== MKLN1 Muskelin in Homo sapiens (entries 1 to 185 of 370) ==

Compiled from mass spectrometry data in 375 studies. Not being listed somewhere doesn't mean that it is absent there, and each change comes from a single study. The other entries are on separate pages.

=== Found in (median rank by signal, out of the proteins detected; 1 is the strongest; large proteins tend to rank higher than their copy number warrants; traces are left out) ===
  pelvis bone marrow — no. 510 of 5500 (1 study)
  skull bone marrow — no. 580 of 4300 (1 study)
  vertebra bone marrow — no. 720 of 5400 (1 study)
  skull — no. 1300 of 5100 (1 study)
  OCI-Ly1 cells — no. 1600 of 7900 (1 study)
  fibroblasts (Homo sapiens with Human betaherpesvirus 5) — no. 1600 of 6900 (1 study)
  MOLT-4 cells — no. 1500 of 5000 (1 study)
  vertebra — no. 1700 of 5700 (1 study)
  1321N1 cells — no. 2300 of 11000 (1 study)
  soleus muscle — no. 1800 of 5800 (1 study)
  HFFF-TERT fibroblasts (Homo sapiens with human cytomegalovirus) — no. 1800 of 5800 (1 study)
  NT2-D1 cells — no. 1700 of 4800 (1 study)
  renal proximal tubular epithelial cells (Homo sapiens with BK polyomavirus) — no. 2300 of 7500 (1 study)
  urothelial cells (Homo sapiens with BK polyomavirus) — no. 2300 of 7500 (1 study)
  MEL202 R625G-DEG cells — no. 2400 of 7900 (1 study)
  TIG-3 cells — no. 2200 of 6700 (1 study)
  renal proximal tubular epithelial cells — no. 2400 of 7500 (1 study)
  THP-1 macrophages (Homo sapiens with Vaccinia virus) — no. 2400 of 7200 (1 study)
  HCCLM3 cells — no. 2200 of 5800 (1 study)
  urothelial cells — no. 2500 of 7500 (1 study)
  D283 Med cells — no. 2800 of 9600 (1 study)
  HFFF-TERT fibroblasts (Homo sapiens with Vaccinia virus) — no. 2400 of 6900 (2 studies, 1700 to 3100)
  fibroblasts (Homo sapiens with human cytomegalovirus) — no. 2400 of 6600 (1 study)
  SNU-C5 cells (Homo sapiens with Escherichia coli) — no. 2900 of 9100 (1 study)
  RKO cells — no. 2400 of 6500 (6 studies, 1500 to 3600)
  HUVEC-CS cells — no. 2300 of 5900 (1 study)
  pelvis — no. 2300 of 5400 (1 study)
  NCI-H929 cells — no. 2800 of 8500 (1 study)
  SNU-C5 cells — no. 2800 of 8000 (1 study)
  low-grade serous ovarian cancer cells — no. 1800 of 3400 (1 study)
  THP-1 cells — no. 2400 of 6000 (4 studies, 2200 to 3900)
  choroid plexus organoids — no. 2500 of 6300 (1 study)
  brain endothelial cells — no. 2900 of 8500 (1 study)
  MO3.13 cells — no. 1800 of 3200 (1 study)
  gingival fibroblasts (Homo sapiens with Human alphaherpesvirus 1) — no. 2300 of 5200 (1 study)
  A549 cells (Homo sapiens with Simian adenovirus Y25 with Severe acute respiratory syndrome coronavirus 2) — no. 2600 of 6400 (1 study)
  NALM-6 cells — no. 2900 of 8100 (1 study)
  K562 cells — no. 2700 of 6900 (19 studies, middle half 2300 to 4100)
  OVCAR-8 cells — no. 2600 of 6300 (2 studies, 2100 to 3100)
  RC-K8 cells — no. 2900 of 7800 (1 study)
  HFFF-TERT fibroblasts — no. 2700 of 6900 (2 studies, 1800 to 3700)
  JJN-3 cells — no. 3000 of 8400 (1 study)
  hematopoietic stem cells — no. 1900 of 3500 (1 study)
  aortic endothelial cells — no. 3100 of 8600 (1 study)
  A1847 cells — no. 2300 of 4400 (1 study)
  K029A cells — no. 2800 of 6600 (1 study)
  mesangial cells — no. 2900 of 6800 (1 study)
  liver endothelial cells — no. 3300 of 8400 (1 study)
  kidney endothelial cells — no. 3300 of 8500 (1 study)
  Flp-In T-REx 293 cells — no. 3300 of 8300 (1 study)
  tumor pericytes — no. 2700 of 5600 (1 study)
  lung endothelial cells — no. 3400 of 8500 (1 study)
  TEX cells — no. 3000 of 6800 (1 study)
  T2 cells — no. 2500 of 4700 (1 study)
  THP-1 macrophages — no. 2900 of 6300 (2 studies, 2000 to 3800)
  SUM159PT cells — no. 3100 of 6800 (2 studies, 2700 to 3400)
  A673 cells — no. 2900 of 6300 (1 study)
  BJ-5ta cells — no. 3000 of 6400 (1 study)
  U-87 MG cells — no. 3400 of 7900 (2 studies, 2900 to 3800)
  HUVEC — no. 3500 of 8500 (1 study)
  A375 cells — no. 3100 of 6500 (8 studies, middle half 2700 to 3800)
  cervical squamous cell carcinoma cells — no. 3000 of 6300 (1 study)
  SK-MEL-28 cells — no. 4000 of 11000 (1 study)
  MD55A3 cells — no. 3400 of 7700 (1 study)
  A549-ACE2 cells (Homo sapiens with Severe acute respiratory syndrome coronavirus 2) — no. 2800 of 5200 (1 study)
  cancer cell lines — no. 3200 of 6900 (2 studies, 1900 to 4500)
  HFFF2 cells (Homo sapiens with Human betaherpesvirus 5) — no. 3200 of 6800 (1 study)
  LS180 cells — no. 4100 of 11000 (1 study)
  MIA PaCa-2 cells — no. 3000 of 6100 (6 studies, 1800 to 3700)
  HEK293T cells — no. 3300 of 7000 (23 studies, middle half 2600 to 4200)
  cardiac endothelial cells — no. 3600 of 8400 (1 study)
  Flp-In 293 cells — no. 3500 of 7700 (1 study)
  cultured breast cell line — no. 3300 of 6900 (1 study)
  HAP1 cells — no. 3400 of 7200 (8 studies, middle half 3000 to 3700)
  HaCaT cells (Homo sapiens with Human alphaherpesvirus 1) — no. 3000 of 5800 (1 study)
  LS174T cells — no. 3100 of 6000 (1 study)
  PANC-1 cells — no. 3400 of 7200 (4 studies, 2500 to 4500)
  GAMG cells — no. 3300 of 7000 (2 studies)
  trophectoderm-like cells — no. 3700 of 8600 (1 study)
  SNU-423 cells — no. 3300 of 6600 (1 study)
  SW480 cells — no. 3600 of 8200 (4 studies, 2400 to 4400)
  HaCaT cells — no. 3700 of 8400 (3 studies, 3100 to 6500)
  blood outgrowth endothelial cells — no. 3700 of 8300 (1 study)
  OECM-1 cells — no. 3300 of 6700 (1 study)
  Huh7 cells (Homo sapiens with MERS coronavirus) — no. 3400 of 6900 (1 study)
  VCaP cells — no. 3400 of 7100 (1 study)
  HT-1080 cells — no. 3700 of 8200 (3 studies, 2500 to 3900)
  melanoma — no. 3500 of 7400 (2 studies, 3300 to 3700)
  Huh7 cells (Homo sapiens with Severe acute respiratory syndrome coronavirus 2) — no. 3600 of 7600 (1 study)
  A549-ACE2 cells — no. 3000 of 5100 (1 study)
  UM-UC-3 cells — no. 3000 of 5200 (1 study)
  MDA-MB-468 cells — no. 3900 of 8800 (2 studies, 3500 to 4300)
  KBM-7 cells — no. 3600 of 7500 (1 study)
  lymphoma cell lines — no. 4000 of 9100 (1 study)
  HFFF-TERT fibroblasts (Homo sapiens with Human betaherpesvirus 5) — no. 3500 of 7000 (2 studies, 2400 to 4500)
  HCT116 cells — no. 3400 of 6700 (14 studies, middle half 3000 to 3700)
  LS1034 cells — no. 3700 of 7900 (1 study)
  HL-60 cells — no. 3100 of 5600 (2 studies, 2500 to 3700)
  induced pluripotent stem cells — no. 3700 of 7800 (9 studies, middle half 3400 to 3800)
  Huh7 cells — no. 3600 of 7400 (9 studies, middle half 3400 to 4300)
  AML cells — no. 3300 of 6000 (1 study)
  HEK293T cells (Homo sapiens with Severe acute respiratory syndrome coronavirus 2) — no. 3100 of 5200 (1 study)
  HEK293 cells — no. 3600 of 7100 (23 studies, middle half 2800 to 4200)
  fibroblasts — no. 3600 of 7300 (3 studies, 2000 to 4900)
  KYSE-270 cells — no. 3900 of 8300 (1 study)
  T-ALL cells — no. 3700 of 7500 (1 study)
  U2OS cells — no. 3700 of 7400 (9 studies, middle half 3200 to 4800)
  fibroblasts (Homo sapiens with Murine respirovirus) — no. 3700 of 7300 (1 study)
  RS4;11 cells — no. 3300 of 5800 (1 study)
  T-REx-293 cells — no. 3700 of 7100 (2 studies, 2400 to 5000)
  HEK293 Flp-In cells — no. 4000 of 8400 (1 study)
  embryonic stem cells — no. 3900 of 8100 (4 studies, 2600 to 4800)
  bladder cancer cell lines — no. 3100 of 4900 (1 study)
  Ewing sarcoma xenograft tumors (Homo sapiens with Mus musculus) — no. 3300 of 5600 (1 study)
  SH-SY5Y cells — no. 4200 of 8700 (5 studies, 3100 to 6100)
  293T cells — no. 3900 of 7600 (1 study)
  BT-20 cells — no. 4100 of 8100 (1 study)
  293T cells (Homo sapiens with Severe acute respiratory syndrome coronavirus 2) — no. 3900 of 7600 (1 study)
  SCaBER cells — no. 3300 of 5400 (1 study)
  MNT-1 cells — no. 3400 of 5800 (2 studies, 2500 to 4400)
  kidney tubular epithelial cells — no. 4300 of 9200 (1 study)
  colorectal cancer organoids — no. 3600 of 6300 (2 studies, 3000 to 4100)
  SU.86.86 cells — no. 4000 of 7900 (1 study)
  NCI-H1568 cells — no. 3900 of 7200 (1 study)
  U-937 cells — no. 3700 of 6400 (3 studies, 3500 to 4300)
  hTERT RPE-1 cells — no. 4100 of 7800 (2 studies, 3800 to 4400)
  MRC-5 cells — no. 3200 of 4700 (2 studies, 2300 to 4100)
  KG-1 cells — no. 3600 of 6000 (1 study)
  LNCaP AI cells — no. 3800 of 6700 (1 study)
  embryoid bodies — no. 3900 of 7200 (1 study)
  A2780 cells — no. 4000 of 7600 (2 studies, 3300 to 4800)
  LNCaP cells — no. 4000 of 7600 (2 studies, 3300 to 4700)
  SK-MEL-147 cells — no. 4200 of 8000 (1 study)
  GP2d cells — no. 3800 of 6700 (1 study)
  MM6 cells — no. 3600 of 5900 (1 study)
  pancreatic cancer cells — no. 3900 of 7000 (2 studies, 3600 to 4300)
  Calu-3 cells (Homo sapiens with Severe acute respiratory syndrome coronavirus 2) — no. 4100 of 7400 (1 study)
  Ewing sarcoma cells — no. 4000 of 7300 (1 study)
  MM.1S cells — no. 3900 of 6900 (4 studies, 2800 to 4700)
  UT-7 cells — no. 3600 of 5900 (1 study)
  MCF7 and T47D cells — no. 4100 of 7400 (1 study)
  NCI-H1975 cells — no. 4200 of 7900 (1 study)
  colon mucosa — no. 3300 of 4900 (1 study)
  SIG-M5 cells — no. 3600 of 5800 (1 study)
  LM2 cells — no. 4100 of 7400 (1 study)
  Huh7 cells (Homo sapiens with SARS coronavirus) — no. 3800 of 6500 (1 study)
  A549 cells — no. 4200 of 7700 (12 studies, middle half 3300 to 4600)
  OV81.2 cells — no. 4100 of 7200 (1 study)
  BT-549 cells — no. 4100 of 7500 (1 study)
  glioma stem cells — no. 4400 of 8500 (2 studies, 3900 to 4900)
  DLD-1 cells — no. 4600 of 8900 (3 studies, 4400 to 5200)
  SW620 cells — no. 4100 of 7200 (2 studies, 3700 to 4400)
  bone marrow mesenchymal stem cells — no. 4000 of 7100 (1 study)
  A431 cells — no. 4300 of 8000 (2 studies, 4100 to 4500)
  H441 cells — no. 4300 of 7700 (2 studies, 4000 to 4500)
  BLM cells — no. 4300 of 7700 (1 study)
  OCI-AML5 cells — no. 3700 of 5900 (1 study)
  MCF7 cells — no. 4400 of 8000 (7 studies, 2700 to 6100)
  PL-21 cells — no. 3700 of 5700 (1 study)
  prostate cancer cells — no. 4800 of 9600 (1 study)
  GSC456 glioblastoma stem cells — no. 4100 of 7000 (1 study)
  Hs 578T cells — no. 3600 of 5500 (1 study)
  SKM-1 cells — no. 3800 of 6000 (1 study)
  H460 cells — no. 4000 of 6500 (1 study)
  LX-2 cells — no. 4200 of 7300 (2 studies, 4000 to 4300)
  SET-2 cells — no. 3800 of 5900 (1 study)
  TT cells — no. 4400 of 8100 (1 study)
  KM12L4a cells — no. 3700 of 5600 (1 study)
  Hep3B2.1-7 cells — no. 4000 of 6600 (1 study)
  SKOV3-IP1 cells — no. 3900 of 6300 (1 study)
  WM239A cells — no. 4200 of 7200 (1 study)
  MDA-MB-231 cells — no. 4200 of 7100 (8 studies, middle half 3900 to 4700)
  HFFF2 cells — no. 4100 of 6700 (1 study)
  OPM-2 cells — no. 4500 of 8100 (1 study)
  colon cancer cells — no. 3900 of 6100 (1 study)
  Jurkat cells — no. 4200 of 7100 (8 studies, middle half 2600 to 4500)
  HT-29 cells — no. 4600 of 8300 (4 studies, 2600 to 6400)
  DU145 cells — no. 4000 of 6200 (2 studies, 3800 to 4100)
  OCI-AML3 cells — no. 3900 of 6000 (1 study)
  ovarian clear cell carcinoma cells — no. 4000 of 6100 (1 study)
  skin fibroblasts — no. 4300 of 7300 (2 studies, 3800 to 4900)
  iPSC-derived neuronal cells — no. 4400 of 7600 (1 study)
  HCT-15 cells — no. 3700 of 5400 (1 study)
  Panc 10.05 cells — no. 3800 of 5500 (1 study)
  NCI-H2030 cells — no. 4500 of 7900 (1 study)